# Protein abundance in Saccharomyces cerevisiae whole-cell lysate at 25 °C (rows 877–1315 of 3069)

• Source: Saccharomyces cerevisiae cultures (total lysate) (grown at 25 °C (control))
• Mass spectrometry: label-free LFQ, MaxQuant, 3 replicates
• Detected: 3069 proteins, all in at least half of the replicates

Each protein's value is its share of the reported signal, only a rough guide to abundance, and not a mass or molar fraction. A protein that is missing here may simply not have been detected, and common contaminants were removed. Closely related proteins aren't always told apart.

| rank | gene | protein id | share (ppm) | seen in |
| --- | --- | --- | --- | --- |
| 877 | SER2 | P42941 | 93 | 3/3 |
| 878 | ARG1 | P22768 | 93 | 3/3 |
| 879 | YMR196W | Q04336 | 93 | 3/3 |
| 880 | GRX1 | P25373 | 93 | 3/3 |
| 881 | APE4 | P38821 | 93 | 3/3 |
| 882 | DBP6 | P53734 | 93 | 3/3 |
| 883 | RPN5 | Q12250 | 92 | 3/3 |
| 884 | SST2 | P11972 | 92 | 3/3 |
| 885 | NOT5 | Q12514 | 92 | 3/3 |
| 886 | GRX4 | P32642 | 92 | 3/3 |
| 887 | RIP1 | P08067 | 92 | 3/3 |
| 888 | MET18 | P40469 | 92 | 3/3 |
| 889 | RPC82 | P32349 | 92 | 3/3 |
| 890 | RAD5 | P32849 | 92 | 3/3 |
| 891 | ALD3 | P54114 | 92 | 3/3 |
| 892 | SOL2 | P37262 | 92 | 3/3 |
| 893 | SCS7 | Q03529 | 91 | 3/3 |
| 894 | SNF1 | P06782 | 91 | 3/3 |
| 895 | ERV46 | P39727 | 91 | 3/3 |
| 896 | GSH2 | Q08220 | 91 | 3/3 |
| 897 | SEY1 | Q99287 | 91 | 3/3 |
| 898 | CDC1 | P40986 | 91 | 3/3 |
| 899 | RPN11 | P43588 | 91 | 3/3 |
| 900 | CDC39 | P25655 | 91 | 3/3 |
| 901 | TRM5 | P38793 | 91 | 3/3 |
| 902 | ERG12 | P07277 | 91 | 3/3 |
| 903 | DBP5 | P20449 | 91 | 3/3 |
| 904 | EMW1 | P42842 | 91 | 3/3 |
| 905 | VPS21 | P36017 | 91 | 3/3 |
| 906 | DUS4 | Q06063 | 91 | 3/3 |
| 907 | IOC2 | Q12072 | 90 | 3/3 |
| 908 | NUP85 | P46673 | 90 | 3/3 |
| 909 | BRO1 | P48582 | 89 | 3/3 |
| 910 | UBC1 | P21734 | 89 | 3/3 |
| 911 | CHS5 | Q12114 | 89 | 3/3 |
| 912 | SVL3 | Q03088 | 89 | 3/3 |
| 913 | UFD2 | P54860 | 89 | 3/3 |
| 914 | HHF1 | P02309 | 89 | 3/3 |
| 915 | RHO3 | Q00245 | 89 | 3/3 |
| 916 | VTC4 | P47075 | 88 | 3/3 |
| 917 | MNN11 | P46985 | 88 | 3/3 |
| 918 | RIA1 | P53893 | 88 | 3/3 |
| 919 | RSC9 | Q03124 | 88 | 3/3 |
| 920 | YNL108C | P53929 | 88 | 3/3 |
| 921 | NIF3 | P53081 | 88 | 3/3 |
| 922 | EUG1 | P32474 | 88 | 3/3 |
| 923 | HOM3 | P10869 | 87 | 3/3 |
| 924 | YIM1 | P28625 | 87 | 3/3 |
| 925 | SFA1 | P32771 | 87 | 3/3 |
| 926 | CNB1 | P25296 | 87 | 3/3 |
| 927 | OSH6 | Q02201 | 87 | 3/3 |
| 928 | MNN9 | P39107 | 87 | 3/3 |
| 929 | GGA2 | P38817 | 87 | 3/3 |
| 930 | RRP9 | Q06506 | 87 | 3/3 |
| 931 | PTK2 | P47116 | 86 | 3/3 |
| 932 | CAP2 | P13517 | 86 | 3/3 |
| 933 | AMD1 | P15274 | 86 | 3/3 |
| 934 | MMS2 | P53152 | 85 | 3/3 |
| 935 | AIM6 | Q07716 | 85 | 3/3 |
| 936 | ABP140 | Q08641 | 85 | 3/3 |
| 937 | UTP9 | P38882 | 85 | 3/3 |
| 938 | YGR042W | P53227 | 85 | 3/3 |
| 939 | PTC2 | P39966 | 84 | 3/3 |
| 940 | YAR1 | P46683 | 84 | 3/3 |
| 941 | PRX1 | P34227 | 84 | 3/3 |
| 942 | RTG2 | P32608 | 84 | 3/3 |
| 943 | ERO1 | Q03103 | 83 | 3/3 |
| 944 | VPS74 | Q06385 | 83 | 3/3 |
| 945 | NOT3 | P06102 | 83 | 3/3 |
| 946 | HFD1 | Q04458 | 83 | 3/3 |
| 947 | SSP120 | P39931 | 83 | 3/3 |
| 948 | CMP2 | P14747 | 83 | 3/3 |
| 949 | HAS1 | Q03532 | 83 | 3/3 |
| 950 | GCV2 | P49095 | 83 | 3/3 |
| 951 | TAT1 | P38085 | 83 | 3/3 |
| 952 | MNN10 | P50108 | 82 | 3/3 |
| 953 | NSA2 | P40078 | 82 | 3/3 |
| 954 | ERP2 | P39704 | 82 | 3/3 |
| 955 | LSB1 | P53281 | 82 | 3/3 |
| 956 | PWP1 | P21304 | 82 | 3/3 |
| 957 | SQT1 | P35184 | 81 | 3/3 |
| 958 | IRE1 | P32361 | 81 | 2/3 |
| 959 | MCM5 | P29496 | 81 | 3/3 |
| 960 | RFC3 | P38629 | 81 | 3/3 |
| 961 | RPO31 | P04051 | 81 | 3/3 |
| 962 | PMT2 | P31382 | 81 | 3/3 |
| 963 | RQC2 | Q12532 | 81 | 3/3 |
| 964 | YPT52 | P36018 | 80 | 3/3 |
| 965 | PRE1 | P22141 | 80 | 3/3 |
| 966 | RPS9B | P05755 | 80 | 3/3 |
| 967 | ZRC1 | P20107 | 80 | 3/3 |
| 968 | SRP72 | P38688 | 80 | 3/3 |
| 969 | HPT1 | Q04178 | 80 | 3/3 |
| 970 | NNT1 | Q05874 | 80 | 3/3 |
| 971 | RRP8 | P38961 | 80 | 3/3 |
| 972 | ENT3 | P47160 | 80 | 3/3 |
| 973 | VIP1 | Q06685 | 80 | 3/3 |
| 974 | PEP1 | P32319 | 79 | 3/3 |
| 975 | PAP1 | P29468 | 79 | 3/3 |
| 976 | BEM2 | P39960 | 79 | 3/3 |
| 977 | ARO7 | P32178 | 79 | 3/3 |
| 978 | PAT1 | P25644 | 79 | 3/3 |
| 979 | NOP12 | Q08208 | 79 | 3/3 |
| 980 | RAS1 | P01119 | 79 | 3/3 |
| 981 | HXT7 | P39004 | 79 | 3/3 |
| 982 | NPA3 | P47122 | 79 | 3/3 |
| 983 | ATP7 | P30902 | 78 | 3/3 |
| 984 | GAS3 | Q03655 | 78 | 3/3 |
| 985 | GSY1 | P23337 | 78 | 3/3 |
| 986 | NUP84 | P52891 | 77 | 3/3 |
| 987 | SEC62 | P21825 | 77 | 3/3 |
| 988 | SPT20 | P50875 | 77 | 3/3 |
| 989 | DEF1 | P35732 | 77 | 3/3 |
| 990 | VCX1 | Q99385 | 76 | 3/3 |
| 991 | NMA111 | P53920 | 76 | 3/3 |
| 992 | LEC1 | Q06839 | 76 | 3/3 |
| 993 | YCR016W | P25617 | 75 | 3/3 |
| 994 | JIP5 | Q06214 | 75 | 3/3 |
| 995 | KAP104 | P38217 | 75 | 3/3 |
| 996 | YBR085C-A | O43137 | 75 | 3/3 |
| 997 | SEC4 | P07560 | 75 | 3/3 |
| 998 | RPB3 | P16370 | 75 | 3/3 |
| 999 | ETR1 | P38071 | 75 | 3/3 |
| 1000 | VAC8 | P39968 | 75 | 3/3 |
| 1001 | NRD1 | P53617 | 75 | 3/3 |
| 1002 | SCL1 | P21243 | 75 | 3/3 |
| 1003 | IDP2 | P41939 | 75 | 3/3 |
| 1004 | HOC1 | P47124 | 74 | 3/3 |
| 1005 | SSA4 | P22202 | 74 | 3/3 |
| 1006 | MPM1 | P40364 | 74 | 3/3 |
| 1007 | MOT2 | P34909 | 74 | 3/3 |
| 1008 | YGR266W | P53326 | 74 | 3/3 |
| 1009 | SUR7 | P54003 | 74 | 3/3 |
| 1010 | RPC19 | P28000 | 74 | 3/3 |
| 1011 | DRS1 | P32892 | 74 | 3/3 |
| 1012 | FRA1 | Q07825 | 73 | 3/3 |
| 1013 | TDA3 | P38758 | 73 | 3/3 |
| 1014 | YKR018C | P36114 | 73 | 3/3 |
| 1015 | YVH1 | Q02256 | 72 | 3/3 |
| 1016 | SLM1 | P40485 | 72 | 3/3 |
| 1017 | RRP42 | Q12277 | 72 | 3/3 |
| 1018 | RPL21A | Q02753 | 72 | 3/3 |
| 1019 | ERP1 | Q05359 | 72 | 3/3 |
| 1020 | APL5 | Q08951 | 72 | 3/3 |
| 1021 | RPB5 | P20434 | 72 | 3/3 |
| 1022 | DSK2 | P48510 | 72 | 3/3 |
| 1023 | BCH1 | Q05029 | 72 | 3/3 |
| 1024 | RPC53 | P25441 | 72 | 3/3 |
| 1025 | SAP155 | P43612 | 71 | 3/3 |
| 1026 | SPE2 | P21182 | 71 | 3/3 |
| 1027 | RAP1 | P11938 | 71 | 3/3 |
| 1028 | DUS3 | Q06053 | 71 | 3/3 |
| 1029 | MRPL13 | Q02204 | 71 | 3/3 |
| 1030 | LCB2 | P40970 | 70 | 3/3 |
| 1031 | YML079W | Q03629 | 70 | 3/3 |
| 1032 | PPH21 | P23594 | 70 | 3/3 |
| 1033 | SPB4 | P25808 | 70 | 3/3 |
| 1034 | CAP1 | P28495 | 70 | 3/3 |
| 1035 | APE1 | P14904 | 70 | 3/3 |
| 1036 | RET3 | P53600 | 70 | 3/3 |
| 1037 | VTC3 | Q02725 | 69 | 3/3 |
| 1038 | UTP4 | Q06679 | 69 | 3/3 |
| 1039 | ENP1 | P38333 | 69 | 3/3 |
| 1040 | YSA1 | Q01976 | 69 | 3/3 |
| 1041 | TMA20 | P89886 | 69 | 3/3 |
| 1042 | YJU3 | P28321 | 69 | 3/3 |
| 1043 | ARP9 | Q05123 | 69 | 3/3 |
| 1044 | EMP47 | P43555 | 69 | 3/3 |
| 1045 | SWH1 | P35845 | 69 | 3/3 |
| 1046 | NOP53 | Q12080 | 68 | 3/3 |
| 1047 | SDS23 | P53172 | 68 | 3/3 |
| 1048 | YDL086W | Q07505 | 68 | 3/3 |
| 1049 | NMD5 | P46970 | 68 | 3/3 |
| 1050 | CCA1 | P21269 | 68 | 3/3 |
| 1051 | GCD1 | P09032 | 68 | 3/3 |
| 1052 | VMA7 | P39111 | 68 | 3/3 |
| 1053 | RIO1 | Q12196 | 67 | 3/3 |
| 1054 | LSM5 | P40089 | 67 | 3/3 |
| 1055 | CYC8 | P14922 | 67 | 3/3 |
| 1056 | ATG27 | P46989 | 67 | 3/3 |
| 1057 | ERV14 | P53173 | 67 | 3/3 |
| 1058 | CTR9 | P89105 | 66 | 3/3 |
| 1059 | SEC66 | P33754 | 66 | 3/3 |
| 1060 | TRM2 | P33753 | 66 | 3/3 |
| 1061 | ARP8 | Q12386 | 66 | 3/3 |
| 1062 | RRP40 | Q08285 | 66 | 3/3 |
| 1063 | PAC10 | P48363 | 66 | 3/3 |
| 1064 | AIM2 | P39721 | 66 | 3/3 |
| 1065 | OCH1 | P31755 | 65 | 3/3 |
| 1066 | MSN5 | P52918 | 65 | 3/3 |
| 1067 | FOL2 | P51601 | 65 | 3/3 |
| 1068 | HEM3 | P28789 | 65 | 3/3 |
| 1069 | SHS1 | Q07657 | 65 | 3/3 |
| 1070 | YTM1 | Q12024 | 65 | 3/3 |
| 1071 | GCN3 | P14741 | 65 | 3/3 |
| 1072 | COX6 | P00427 | 64 | 3/3 |
| 1073 | HEM2 | P05373 | 64 | 3/3 |
| 1074 | APL6 | P46682 | 64 | 3/3 |
| 1075 | BLM10 | P43583 | 64 | 3/3 |
| 1076 | ENP2 | P48234 | 64 | 3/3 |
| 1077 | ERG3 | P32353 | 64 | 3/3 |
| 1078 | UBP3 | Q01477 | 64 | 3/3 |
| 1079 | MEU1 | Q07938 | 63 | 3/3 |
| 1080 | SEC22 | P22214 | 63 | 3/3 |
| 1081 | VHR2 | P40041 | 63 | 2/3 |
| 1082 | TDA10 | P42938 | 63 | 3/3 |
| 1083 | ARL1 | P38116 | 63 | 3/3 |
| 1084 | TRM44 | Q02648 | 63 | 3/3 |
| 1085 | GDH2 | P33327 | 63 | 3/3 |
| 1086 | REB1 | P21538 | 63 | 3/3 |
| 1087 | ASF1 | P32447 | 62 | 3/3 |
| 1088 | SIN3 | P22579 | 62 | 3/3 |
| 1089 | SAP185 | P40856 | 62 | 3/3 |
| 1090 | RSC4 | Q02206 | 62 | 3/3 |
| 1091 | RSC8 | P43609 | 62 | 3/3 |
| 1092 | SRM1 | P21827 | 62 | 3/3 |
| 1093 | SHP1 | P34223 | 62 | 3/3 |
| 1094 | GCY1 | P14065 | 62 | 3/3 |
| 1095 | YBR053C | P38235 | 62 | 3/3 |
| 1096 | TRM7 | P38238 | 62 | 3/3 |
| 1097 | GBP2 | P25555 | 62 | 3/3 |
| 1098 | RAS2 | P01120 | 62 | 3/3 |
| 1099 | RPA34 | P47006 | 61 | 3/3 |
| 1100 | CBF1 | P17106 | 61 | 3/3 |
| 1101 | NUP192 | P47054 | 61 | 3/3 |
| 1102 | LYS1 | P38998 | 61 | 3/3 |
| 1103 | PRE9 | P23638 | 61 | 3/3 |
| 1104 | RKM1 | Q08961 | 61 | 3/3 |
| 1105 | ASP1 | P38986 | 61 | 3/3 |
| 1106 | BUD20 | Q08004 | 61 | 3/3 |
| 1107 | UTP6 | Q02354 | 61 | 3/3 |
| 1108 | THO1 | P40040 | 61 | 3/3 |
| 1109 | NUT1 | P53114 | 60 | 3/3 |
| 1110 | DJP1 | P40564 | 60 | 3/3 |
| 1111 | CAB4 | P53332 | 60 | 3/3 |
| 1112 | CHD1 | P32657 | 60 | 3/3 |
| 1113 | OXP1 | P28273 | 60 | 3/3 |
| 1114 | PIN4 | P34217 | 60 | 3/3 |
| 1115 | YLH47 | Q06493 | 59 | 3/3 |
| 1116 | UBP14 | P38237 | 59 | 3/3 |
| 1117 | PRE3 | P38624 | 59 | 3/3 |
| 1118 | RSC2 | Q06488 | 59 | 3/3 |
| 1119 | YGL039W | P53183 | 59 | 3/3 |
| 1120 | ZTA1 | P38230 | 58 | 3/3 |
| 1121 | RIO2 | P40160 | 58 | 3/3 |
| 1122 | DOP1 | Q03921 | 58 | 3/3 |
| 1123 | LSB5 | P25369 | 58 | 3/3 |
| 1124 | PUS4 | P48567 | 58 | 3/3 |
| 1125 | RRP4 | P38792 | 58 | 3/3 |
| 1126 | HEH2 | Q03281 | 58 | 3/3 |
| 1127 | PAN6 | P40459 | 57 | 3/3 |
| 1128 | TOM71 | P38825 | 57 | 3/3 |
| 1129 | NUP188 | P52593 | 57 | 3/3 |
| 1130 | NET1 | P47035 | 57 | 3/3 |
| 1131 | NMA1 | Q06178 | 57 | 3/3 |
| 1132 | YKL033W-A | Q86ZR7 | 57 | 3/3 |
| 1133 | MNN2 | P38069 | 57 | 3/3 |
| 1134 | HPM1 | P40481 | 57 | 3/3 |
| 1135 | TOP2 | P06786 | 57 | 3/3 |
| 1136 | CCR4 | P31384 | 57 | 3/3 |
| 1137 | NPY1 | P53164 | 56 | 3/3 |
| 1138 | OSH7 | P38755 | 56 | 3/3 |
| 1139 | DCS2 | Q12123 | 56 | 3/3 |
| 1140 | ERV25 | P54837 | 56 | 3/3 |
| 1141 | OM45 | P16547 | 56 | 3/3 |
| 1142 | MGM1 | P32266 | 56 | 3/3 |
| 1143 | TRM732 | Q03496 | 56 | 3/3 |
| 1144 | NUP133 | P36161 | 56 | 3/3 |
| 1145 | YMR31 | P19955 | 56 | 3/3 |
| 1146 | NOP6 | Q07623 | 56 | 3/3 |
| 1147 | TRM3 | Q07527 | 56 | 3/3 |
| 1148 | RIB5 | P38145 | 55 | 3/3 |
| 1149 | LEM3 | P42838 | 55 | 3/3 |
| 1150 | MCX1 | P38323 | 55 | 3/3 |
| 1151 | YNL035C | P53962 | 55 | 3/3 |
| 1152 | ATF2 | P53296 | 55 | 3/3 |
| 1153 | NTH1 | P32356 | 55 | 3/3 |
| 1154 | PGA2 | P53903 | 55 | 3/3 |
| 1155 | YKR070W | P36151 | 55 | 3/3 |
| 1156 | RAI1 | P53063 | 55 | 3/3 |
| 1157 | FUN30 | P31380 | 54 | 3/3 |
| 1158 | EMP24 | P32803 | 54 | 3/3 |
| 1159 | PPT1 | P53043 | 54 | 3/3 |
| 1160 | RPS20 | P38701 | 54 | 3/3 |
| 1161 | RTC3 | P38804 | 54 | 3/3 |
| 1162 | RPS11B/RPS11A | P0CX48 | 54 | 3/3 |
| 1163 | KAP122 | P32767 | 54 | 3/3 |
| 1164 | GLC3 | P32775 | 54 | 3/3 |
| 1165 | LCB4 | Q12246 | 54 | 3/3 |
| 1166 | GCV1 | P48015 | 54 | 3/3 |
| 1167 | CAF20 | P12962 | 54 | 3/3 |
| 1168 | HDA2 | Q06629 | 54 | 3/3 |
| 1169 | CAB2 | P40506 | 54 | 3/3 |
| 1170 | MHT1 | Q12525 | 54 | 3/3 |
| 1171 | NOC4 | Q06512 | 54 | 3/3 |
| 1172 | RMT2 | Q03305 | 54 | 3/3 |
| 1173 | YMR074C | Q04773 | 53 | 3/3 |
| 1174 | CDC9 | P04819 | 53 | 3/3 |
| 1175 | ENT2 | Q05785 | 53 | 3/3 |
| 1176 | GRX5 | Q02784 | 53 | 3/3 |
| 1177 | HEM12 | P32347 | 53 | 3/3 |
| 1178 | RPL22B | P56628 | 53 | 3/3 |
| 1179 | RNA14 | P25298 | 53 | 3/3 |
| 1180 | PAN2 | P53010 | 53 | 3/3 |
| 1181 | YRO2 | P38079 | 52 | 3/3 |
| 1182 | RPB4 | P20433 | 52 | 3/3 |
| 1183 | MAP2 | P38174 | 52 | 3/3 |
| 1184 | ERG8 | P24521 | 52 | 3/3 |
| 1185 | RPN13 | O13563 | 52 | 3/3 |
| 1186 | YGP1 | P38616 | 52 | 3/3 |
| 1187 | LSM2 | P38203 | 52 | 3/3 |
| 1188 | NPL4 | P33755 | 52 | 3/3 |
| 1189 | MYO5 | Q04439 | 52 | 3/3 |
| 1190 | RTS1 | P38903 | 52 | 3/3 |
| 1191 | VOA1 | P53262 | 51 | 3/3 |
| 1192 | SPC3 | Q12133 | 51 | 3/3 |
| 1193 | GCN2 | P15442 | 51 | 3/3 |
| 1194 | ISN1 | Q99312 | 51 | 3/3 |
| 1195 | DST1 | P07273 | 51 | 3/3 |
| 1196 | RTT106 | P40161 | 50 | 3/3 |
| 1197 | VPS4 | P52917 | 50 | 3/3 |
| 1198 | CHO1 | P08456 | 50 | 3/3 |
| 1199 | GEA1 | P47102 | 50 | 3/3 |
| 1200 | PRI2 | P20457 | 50 | 3/3 |
| 1201 | MSH2 | P25847 | 50 | 3/3 |
| 1202 | JJJ3 | P47138 | 50 | 3/3 |
| 1203 | BRE1 | Q07457 | 50 | 3/3 |
| 1204 | RFC5 | P38251 | 49 | 3/3 |
| 1205 | ROT2 | P38138 | 49 | 3/3 |
| 1206 | GLC8 | P41818 | 49 | 3/3 |
| 1207 | GIM5 | Q04493 | 49 | 3/3 |
| 1208 | RDL2 | Q08742 | 49 | 3/3 |
| 1209 | UBA2 | P52488 | 48 | 3/3 |
| 1210 | APL4 | Q12028 | 48 | 3/3 |
| 1211 | GRX3 | Q03835 | 48 | 3/3 |
| 1212 | TFA2 | P36145 | 48 | 3/3 |
| 1213 | MTR10 | Q99189 | 48 | 3/3 |
| 1214 | MAS1 | P10507 | 48 | 3/3 |
| 1215 | UTP7 | P40055 | 48 | 3/3 |
| 1216 | ELP3 | Q02908 | 48 | 3/3 |
| 1217 | RGT1 | P32862 | 48 | 3/3 |
| 1218 | NNR1 | P40165 | 48 | 3/3 |
| 1219 | ANB1 | P19211 | 48 | 3/3 |
| 1220 | RKR1 | Q04781 | 48 | 3/3 |
| 1221 | PRP19 | P32523 | 48 | 3/3 |
| 1222 | TIF4632 | P39936 | 48 | 3/3 |
| 1223 | SOL1 | P50278 | 47 | 3/3 |
| 1224 | SYH1 | Q02875 | 47 | 3/3 |
| 1225 | NAT5 | Q08689 | 47 | 3/3 |
| 1226 | NOP14 | Q99207 | 47 | 3/3 |
| 1227 | QCR10 | P37299 | 47 | 3/3 |
| 1228 | NUP60 | P39705 | 47 | 3/3 |
| 1229 | PBI2 | P0CT04 | 47 | 3/3 |
| 1230 | TCB2 | P48231 | 47 | 3/3 |
| 1231 | SMC3 | P47037 | 47 | 3/3 |
| 1232 | ELO3 | P40319 | 47 | 3/3 |
| 1233 | IDI1 | P15496 | 47 | 3/3 |
| 1234 | REX2 | P54964 | 46 | 3/3 |
| 1235 | GUT2 | P32191 | 46 | 3/3 |
| 1236 | YNR034W-A | Q3E841 | 46 | 3/3 |
| 1237 | APN1 | P22936 | 46 | 3/3 |
| 1238 | KRE6 | P32486 | 46 | 3/3 |
| 1239 | UBP15 | P50101 | 46 | 3/3 |
| 1240 | PHO88 | P38264 | 46 | 3/3 |
| 1241 | SUA7 | P29055 | 46 | 3/3 |
| 1242 | MET5 | P47169 | 46 | 3/3 |
| 1243 | NUP100 | Q02629 | 46 | 3/3 |
| 1244 | STE24 | P47154 | 45 | 3/3 |
| 1245 | CET1 | O13297 | 45 | 3/3 |
| 1246 | KAP120 | Q02932 | 45 | 3/3 |
| 1247 | TY1B-BL | Q12490 | 45 | 3/3 |
| 1248 | REI1 | P38344 | 45 | 3/3 |
| 1249 | RSC6 | P25632 | 45 | 3/3 |
| 1250 | RPL24A | P04449 | 45 | 3/3 |
| 1251 | UBC6 | P33296 | 45 | 3/3 |
| 1252 | GPI16 | P38875 | 45 | 3/3 |
| 1253 | YET1 | P35723 | 45 | 3/3 |
| 1254 | RPN7 | Q06103 | 45 | 3/3 |
| 1255 | KTI12 | P34253 | 45 | 3/3 |
| 1256 | TAN1 | P53072 | 45 | 3/3 |
| 1257 | CYM1 | P32898 | 45 | 3/3 |
| 1258 | BPL1 | P48445 | 44 | 3/3 |
| 1259 | MEF1 | P25039 | 44 | 3/3 |
| 1260 | RRP14 | P36080 | 44 | 3/3 |
| 1261 | HCH1 | P53834 | 44 | 3/3 |
| 1262 | YKL100C | P34248 | 44 | 3/3 |
| 1263 | RSR1 | P13856 | 44 | 3/3 |
| 1264 | CSR1 | Q06705 | 44 | 3/3 |
| 1265 | YGR210C | P42942 | 44 | 3/3 |
| 1266 | UGA1 | P17649 | 44 | 3/3 |
| 1267 | COQ1 | P18900 | 44 | 3/3 |
| 1268 | UTP18 | P40362 | 44 | 3/3 |
| 1269 | MRN1 | Q08925 | 44 | 3/3 |
| 1270 | BUD23 | P25627 | 44 | 3/3 |
| 1271 | YRA2 | P36036 | 44 | 3/3 |
| 1272 | MLP1 | Q02455 | 44 | 3/3 |
| 1273 | ARP7 | Q12406 | 44 | 3/3 |
| 1274 | APM3 | P38153 | 44 | 3/3 |
| 1275 | ADE8 | P04161 | 44 | 3/3 |
| 1276 | MDG1 | P53885 | 43 | 3/3 |
| 1277 | URA8 | P38627 | 43 | 3/3 |
| 1278 | NRP1 | P32770 | 43 | 3/3 |
| 1279 | ATP14 | Q12349 | 43 | 3/3 |
| 1280 | GET4 | Q12125 | 43 | 3/3 |
| 1281 | TOS1 | P38288 | 43 | 3/3 |
| 1282 | ERV41 | Q04651 | 43 | 3/3 |
| 1283 | FPR2 | P32472 | 43 | 3/3 |
| 1284 | PNO1 | Q99216 | 43 | 3/3 |
| 1285 | PAL1 | Q05518 | 43 | 3/3 |
| 1286 | ECM33 | P38248 | 43 | 3/3 |
| 1287 | GCS1 | P35197 | 43 | 3/3 |
| 1288 | TYW1 | Q08960 | 43 | 3/3 |
| 1289 | FMP41 | P53889 | 42 | 3/3 |
| 1290 | MSH6 | Q03834 | 42 | 3/3 |
| 1291 | HRR25 | P29295 | 42 | 3/3 |
| 1292 | PAF1 | P38351 | 42 | 3/3 |
| 1293 | RPL36A/RPL36B | P05745 | 42 | 3/3 |
| 1294 | PMR1 | P13586 | 42 | 3/3 |
| 1295 | APA2 | P22108 | 42 | 3/3 |
| 1296 | GYP1 | Q08484 | 42 | 3/3 |
| 1297 | NIC96 | P34077 | 41 | 3/3 |
| 1298 | YHR127W | P38833 | 41 | 3/3 |
| 1299 | SNQ2 | P32568 | 41 | 3/3 |
| 1300 | KRR1 | P25586 | 41 | 3/3 |
| 1301 | RCN2 | Q12044 | 41 | 3/3 |
| 1302 | GCD2 | P12754 | 41 | 3/3 |
| 1303 | QCR6 | P00127 | 41 | 3/3 |
| 1304 | PRM15 | Q03262 | 41 | 3/3 |
| 1305 | VMA11 | P32842 | 41 | 3/3 |
| 1306 | SPA2 | P23201 | 41 | 3/3 |
| 1307 | PWP2 | P25635 | 41 | 3/3 |
| 1308 | PAP2 | P53632 | 41 | 3/3 |
| 1309 | EXO84 | P38261 | 41 | 3/3 |
| 1310 | CEG1 | Q01159 | 41 | 3/3 |
| 1311 | NHP2 | P32495 | 41 | 3/3 |
| 1312 | TRL1 | P09880 | 41 | 3/3 |
| 1313 | DOG2/DOG1 | P38773 | 40 | 3/3 |
| 1314 | IMH1 | Q06704 | 40 | 3/3 |
| 1315 | GPM3 | Q12326 | 40 | 3/3 |